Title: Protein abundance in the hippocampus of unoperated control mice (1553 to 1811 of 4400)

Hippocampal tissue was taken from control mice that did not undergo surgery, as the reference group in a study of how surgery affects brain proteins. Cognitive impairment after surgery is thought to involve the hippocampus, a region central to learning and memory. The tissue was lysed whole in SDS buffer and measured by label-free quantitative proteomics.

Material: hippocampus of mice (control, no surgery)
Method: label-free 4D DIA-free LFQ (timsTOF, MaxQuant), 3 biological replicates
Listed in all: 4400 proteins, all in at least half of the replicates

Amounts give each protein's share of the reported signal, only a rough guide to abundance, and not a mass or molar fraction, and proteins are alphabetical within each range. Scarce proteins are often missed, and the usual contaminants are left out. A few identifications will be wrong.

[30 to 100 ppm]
ATP-binding cassette sub-family E member 1 (Abce1)
Phosphatidylserine lipase ABHD16A (Abhd16a)
Medium-chain specific acyl-CoA dehydrogenase, mitochondrial (Acadm)
Short/branched chain specific acyl-CoA dehydrogenase, mitochondrial (Acadsb)
Arf-GAP with coiled-coil, ANK repeat and PH domain-containing protein 2 (Acap2)
Acyl-coenzyme A thioesterase 1 (Acot1)
Beta-actin-like protein 2 (Actbl2)
Adenylosuccinate synthetase isozyme 1 (Adss1)
Aminoacyl tRNA synthase complex-interacting multifunctional protein 1 (Aimp1)
A-kinase anchor protein 12 (Akap12)
Aldehyde dehydrogenase family 3 member A2 (Aldh3a2)
Ankyrin-1 (Ank1)
Rabankyrin-5 (Ankfy1)
Rho GTPase-activating protein 35 (Arhgap35)
Rho GTPase-activating protein 39 (Arhgap39)
Rho GTPase-activating protein 44 (Arhgap44)
Armadillo repeat-containing protein 1 (Armc1)
Argininosuccinate synthase (Ass1)
Barrier-to-autointegration factor (Banf1)
B-cell receptor-associated protein 31 (Bcap31)
Bcl-2-like protein 13 (Bcl2l13)
Breakpoint cluster region protein (Bcr)
Mitochondrial chaperone BCS1 (Bcs1l)
Serine/threonine-protein kinase BRSK2 (Brsk2)
Transcription factor BTF3 homolog 4 (Btf3l4)
Voltage-dependent N-type calcium channel subunit alpha-1B (Cacna1b)
Calumenin (Calu)
Calcium/calmodulin-dependent protein kinase kinase 1 (Camkk1)
Caprin-1 (Caprin1)
Cysteine--tRNA ligase, cytoplasmic (Cars1)
Carbonyl reductase [NADPH] 3 (Cbr3)
Cell cycle and apoptosis regulator protein 2 (Ccar2)
Coiled-coil domain-containing protein 177 (Ccdc177)
Cyclin-Y (Ccny)
Cadherin-11 (Cdh11)
Cadherin-13 (Cdh13)
Calcineurin B homologous protein 1 (Chp1)
Citron Rho-interacting kinase (Cit)
Clathrin interactor 1 (Clint1)
ATP-dependent Clp protease proteolytic subunit, mitochondrial (Clpp)
Putative lipid scramblase CLPTM1 (Clptm1)
Calponin-3 (Cnn3)
Coatomer subunit gamma-1 (Copg1)
Ubiquinone biosynthesis protein COQ9, mitochondrial (Coq9)
Carnitine O-acetyltransferase (Crat)
Cystatin-B (Cstb)
Cytochrome b5 (Cyb5a)
Cholesterol 24-hydroxylase (Cyp46a1)
Lipoamide acyltransferase component of branched-chain alpha-keto acid dehydrogenase complex, mitochondrial (Dbt)
m7GpppX diphosphatase (Dcps)
Dynactin subunit 4 (Dctn4)
Protein DDI1 homolog 2 (Ddi2)
Density-regulated protein (Denr)
Diacylglycerol kinase beta (Dgkb)
Diacylglycerol kinase eta (Dgkh)
Diacylglycerol kinase iota (Dgki)
Diacylglycerol kinase zeta (Dgkz)
GTP-binding protein Di-Ras1 (Diras1)
DnaJ homolog subfamily B member 2 (Dnajb2)
D-aminoacyl-tRNA deacylase 1 (Dtd1)
Eukaryotic translation initiation factor 3 subunit D (Eif3d)
Eukaryotic translation initiation factor 3 subunit E (Eif3e)
Eukaryotic translation initiation factor 3 subunit F (Eif3f)
Eukaryotic initiation factor 4A-III (Eif4a3)
Eukaryotic translation initiation factor 4 gamma 2 (Eif4g2)
Protein enabled homolog (Enah)
Enolase-phosphatase E1 (Enoph1)
Endoplasmic reticulum resident protein 44 (Erp44)
Exocyst complex component 1 (Exoc1)
Exocyst complex component 2 (Exoc2)
FAS-associated factor 2 (Faf2)
Fumarylacetoacetase (Fah)
Constitutive coactivator of PPAR-gamma-like protein 1 (FAM120A)
Protein FAM171A2 (Fam171a2)
Protein FAM98B (Fam98b)
Farnesyl pyrophosphate synthase (Fdps)
Fermitin family homolog 2 (Fermt2)
Peptidyl-prolyl cis-trans isomerase FKBP2 (Fkbp2)
Filamin-B (Flnb)
Ketosamine-3-kinase (Fn3krp)
Fibronectin type III and SPRY domain-containing protein 1 (Fsd1)
Ferritin light chain 1 (Ftl1)
Far upstream element-binding protein 1 (Fubp1)
Gamma-aminobutyric acid type B receptor subunit 1 (Gabbr1)
GTPase-activating protein and VPS9 domain-containing protein 1 (Gapvd1)
Trifunctional purine biosynthetic protein adenosine-3 (Gart)
Stalled ribosome sensor GCN1 (Gcn1)
Glutaredoxin-1 (Glrx)
Glypican-4 (Gpc4)
Beta-adrenergic receptor kinase 1 (Grk2)
Glutathione reductase, mitochondrial (Gsr)
Glutathione S-transferase kappa 1 (Gstk1)
Glutathione S-transferase Mu 7 (Gstm7)
Glutathione S-transferase omega-1 (Gsto1)
Guanylate cyclase soluble subunit beta-1 (Gucy1b1)
Guanylate kinase (Guk1)
Hydroxyacyl-coenzyme A dehydrogenase, mitochondrial (Hadh)
Adenosine 5'-monophosphoramidase HINT2 (Hint2)
Hippocalcin-like protein 1 (Hpcal1)
Heat shock factor-binding protein 1 (Hsbp1)
(3R)-3-hydroxyacyl-CoA dehydrogenase (Hsd17b8)
Inactive hydroxysteroid dehydrogenase-like protein 1 (Hsdl1)
Inositol-3-phosphate synthase 1 (Isyna1)
Integrin alpha-V (Itgav)
KH domain-containing, RNA-binding, signal transduction-associated protein 1 (Khdrbs1)
Kinesin-like protein KIF3B (Kif3b)
KIF-binding protein (Kifbp)
Kinesin light chain 2 (Klc2)
Importin subunit alpha-5 (Kpna1)
Importin subunit alpha-4 (Kpna3)
Keratin, type II cytoskeletal 8 (Krt8)
Laminin subunit beta-2 (Lamb2)
Membrane-associated guanylate kinase, WW and PDZ domain-containing protein 2 (Magi2)
Microtubule-associated protein 1S (Map1s)
Mitogen-activated protein kinase 10 (Mapk10)
Calcium uptake protein 3, mitochondrial (Micu3)
Methylmalonyl-CoA mutase, mitochondrial (Mmut)
Mitochondrial pyruvate carrier 1 (Mpc1)
55 kDa erythrocyte membrane protein (Mpp1)
MAGUK p55 subfamily member 3 (Mpp3)
3-mercaptopyruvate sulfurtransferase (Mpst)
Ras-related protein M-Ras (Mras)
NADH-ubiquinone oxidoreductase chain 2 (mt-Nd2)
Mitochondrial amidoxime reducing component 2 (Mtarc2)
Mitochondrial fission regulator 1-like (Mtfr1l)
Phosphatidylinositol-3-phosphate phosphatase MTMR1 (Mtmr1)
NADH-ubiquinone oxidoreductase chain 4 (Mtnd4)
Metaxin-1 (Mtx1)
Myosin-11 (Myh11)
NAD kinase 2, mitochondrial (Nadk2)
Cytoplasmic protein NCK2 (Nck2)
E3 ubiquitin-protein ligase NEDD4-like (Nedd4l)
Ubiquitin-like protein NEDD8 (Nedd8)
Ephexin-1 (Ngef)
Nischarin (Nisch)
Glycylpeptide N-tetradecanoyltransferase 1 (Nmt1)
NAD(P) transhydrogenase, mitochondrial (Nnt)
Nucleolar protein 3 (Nol3)
Neuritin (Nrn1)
Neuropilin-1 (Nrp1)
Nucleobindin-1 (Nucb1)
Cleavage and polyadenylation specificity factor subunit 5 (Nudt21)
Protein-arginine deiminase type-2 (Padi2)
Ethanolamine-phosphate cytidylyltransferase (Pcyt2)
28 kDa heat- and acid-stable phosphoprotein (Pdap1)
Programmed cell death protein 5 (Pdcd5)
3',5'-cyclic-AMP phosphodiesterase 4D (Pde4d)
Protein disulfide-isomerase A6 (Pdia6)
[Pyruvate dehydrogenase (acetyl-transferring)] kinase isozyme 1, mitochondrial (Pdk1)
[Pyruvate dehydrogenase (acetyl-transferring)] kinase isozyme 3, mitochondrial (Pdk3)
Xaa-Pro dipeptidase (Pepd)
Phosphoribosylformylglycinamidine synthase (Pfas)
Prefoldin subunit 5 (Pfdn5)
14 kDa phosphohistidine phosphatase (Phpt1)
1-phosphatidylinositol 4,5-bisphosphate phosphodiesterase eta-2 (Plch2)
Inactive phospholipase C-like protein 2 (Plcl2)
Pyridoxal phosphate homeostasis protein (Plpbp)
Plexin-B1 (Plxnb1)
Calcium-independent phospholipase A2-gamma (Pnpla8)
Serine/threonine-protein phosphatase PP1-gamma catalytic subunit (Ppp1cc)
Palmitoyl-protein thioesterase 1 (Ppt1)
Peroxiredoxin-4 (Prdx4)
Prickle-like protein 2 (Prickle2)
cAMP-dependent protein kinase catalytic subunit beta (Prkacb)
Glucosidase 2 subunit beta (Prkcsh)
Proline-rich transmembrane protein 3 (Prrt3)
Prostamide/prostaglandin F synthase (Prxl2b)
Proteasome subunit beta type-2 (Psmb2)
Proteasome activator complex subunit 1 (Psme1)
Polypyrimidine tract-binding protein 2 (Ptbp2)
Prostaglandin-H2 D-isomerase (Ptgds)
Prostaglandin E synthase 2 (Ptges2)
Tyrosine-protein phosphatase non-receptor type 23 (Ptpn23)
Ras-related protein Rab-6B (Rab6b)
Ras-related protein Rab-8B (Rab8b)
Rab GTPase-binding effector protein 1 (Rabep1)
Ran-specific GTPase-activating protein (Ranbp1)
Rap1 GTPase-activating protein 2 (Rap1gap2)
Ras-specific guanine nucleotide-releasing factor 1 (Rasgrf1)
RNA-binding protein 14 (Rbm14)
E3 ubiquitin-protein ligase RBX1 (Rbx1)
Retinol dehydrogenase 14 (Rdh14)
RIMS-binding protein 2 (Rimbp2)
Large ribosomal subunit protein eL15 (Rpl15)
Large ribosomal subunit protein eL21 (Rpl21)
Large ribosomal subunit protein eL22 (Rpl22)
Large ribosomal subunit protein eL24 (Rpl24)
Large ribosomal subunit protein eL33 (Rpl35a)
Large ribosomal subunit protein eL43 (Rpl37a)
Small ribosomal subunit protein uS15 (Rps13)
Small ribosomal subunit protein eS21 (Rps21)
Small ribosomal subunit protein uS7 (Rps5)
Ras-related protein R-Ras2 (Rras2)
SUMO-activating enzyme subunit 1 (Sae1)
Scaffold attachment factor B1 (Safb)
Small COPII coat GTPase SAR1A (Sar1a)
Spliceosome associated factor 3, U4/U6 recycling protein (Sart3)
Secretory carrier-associated membrane protein 5 (Scamp5)
Secretogranin-2 (Scg2)
Syntenin-1 (Sdcbp)
Succinate dehydrogenase cytochrome b560 subunit, mitochondrial (Sdhc)
Alpha-1-antitrypsin 1-2 (Serpina1b)
Protein SET (Set)
Seizure 6-like protein 2 (Sez6l2)
Splicing factor 3B subunit 1 (Sf3b1)
Splicing factor 3B subunit 3 (Sf3b3)
Protein shisa-6 (Shisa6)
Serine/threonine-protein kinase SIK3 (Sik3)
Monocarboxylate transporter 1 (Slc16a1)
Mitochondrial glutamate carrier 2 (Slc25a18)
Mitochondrial outer membrane protein SLC25A46 (Slc25a46)
Probable proton-coupled zinc antiporter SLC30A3 (Slc30a3)
Sodium-coupled neutral amino acid transporter 3 (Slc38a3)
Sodium/hydrogen exchanger 1 (Slc9a1)
Stromal membrane-associated protein 1 (Smap1)
Spermine synthase (Sms)
U1 small nuclear ribonucleoprotein 70 kDa (Snrnp70)
Small nuclear ribonucleoprotein Sm D3 (Snrpd3)
Sorting nexin-12 (Snx12)
Sorting nexin-2 (Snx2)
Sorting nexin-5 (Snx5)
Sorting nexin-6 (Snx6)
Sorbin and SH3 domain-containing protein 2 (Sorbs2)
C-Jun-amino-terminal kinase-interacting protein 4 (Spag9)
Cytospin-B (Specc1)
Sorcin (Sri)
Serine/arginine repetitive matrix protein 2 (Srrm2)
Serine/arginine-rich splicing factor 2 (Srsf2)
Lupus La protein homolog (Ssb)
Signal transducer and activator of transcription 3 (Stat3)
Dolichyl-diphosphooligosaccharide--protein glycosyltransferase subunit STT3B (Stt3b)
Succinate--CoA ligase [GDP-forming] subunit beta, mitochondrial (Suclg2)
Tubulin-folding cofactor B (Tbcb)
Teneurin-2 (Tenm2)
Transferrin receptor protein 1 (Tfrc)
Threonine synthase-like 1 (Thnsl1)
Mitochondrial import inner membrane translocase subunit Tim10 (Timm10)
Mitochondrial import inner membrane translocase subunit TIM44 (Timm44)
Cell cycle control protein 50A (Tmem30a)
Tenascin (Tnc)
Tumor protein D54 (Tpd52l2)
Tropomyosin alpha-4 chain (Tpm4)
Nucleoprotein TPR (Tpr)
Elongation factor Ts, mitochondrial (Tsfm)
Tumor susceptibility gene 101 protein (Tsg101)
Transthyretin (Ttr)
Protein tweety homolog 1 (Ttyh1)
Ubiquitin-like modifier-activating enzyme 5 (Uba5)
Ubiquitin-associated protein 2-like (Ubap2l)
Ubiquitin-conjugating enzyme E2 K (Ube2k)
Intermembrane lipid transfer protein VPS13A (Vps13a)
Vacuolar protein sorting-associated protein 52 homolog (Vps52)
Vacuolar protein sorting-associated protein 53 homolog (Vps53)
von Willebrand factor A domain-containing protein 5A (Vwa5a)
WASH complex subunit 1 (Washc1)
Actin nucleation-promoting factor WASL (Wasl)
WD repeat-containing protein 13 (Wdr13)
WD repeat-containing protein 44 (Wdr44)
Zinc finger RNA-binding protein (Zfr)